# Staphylococcus aureus SAUSA300_2387 NAD dependent epimerase/dehydratase family protein

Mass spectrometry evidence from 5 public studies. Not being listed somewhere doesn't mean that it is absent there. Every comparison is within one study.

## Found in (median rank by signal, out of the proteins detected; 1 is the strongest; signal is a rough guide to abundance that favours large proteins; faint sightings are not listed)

cultured cells | no. 740 of 1500 (5 studies, 630 to 920)

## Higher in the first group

Staphylococcus aureus USA300 Lac (JE2) cells | 6 µM L15 (5 h) vs DMSO | 2.9x (n=4)
Staphylococcus aureus JE2 (MRSA) cultures grown on agar | growth in milk vs growth on bovine serum | 1.9x (n=5)

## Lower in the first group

Staphylococcus aureus JE2 (MRSA) cultures grown on agar | growth on bovine serum vs growth on BHI | 2.1x (n=5)